Schizosaccharomyces pombe aap1 (Amino-acid permease 1)

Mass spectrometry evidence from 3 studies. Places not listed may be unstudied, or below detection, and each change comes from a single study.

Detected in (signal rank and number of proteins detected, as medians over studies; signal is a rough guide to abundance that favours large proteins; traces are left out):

- cultured cells [rank 1500 of 2400 (1 study)]

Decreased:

- thiamine (5 h, slp1 repression) vs 0 h, in fission yeast p41-nmt1:slp1 cells grown in EMM: 1.9-fold (n=4)
- phosphate-free medium for 4 h vs before starvation, in Schizosaccharomyces pombe whole-cell lysates: 2.3-fold
- phosphate-free medium for 8 h vs before starvation, in Schizosaccharomyces pombe whole-cell lysates: 7.6-fold
- phosphate-free medium for 12 h vs before starvation, in Schizosaccharomyces pombe whole-cell lysates: 12-fold
- phosphate-free medium for 24 h vs before starvation, in Schizosaccharomyces pombe whole-cell lysates: 14-fold
- phosphate starvation for 12 h vs phosphate-replete medium, in culture medium of Schizosaccharomyces pombe cells grown in defined synthetic medium for 12 h: 4.3-fold (n=3)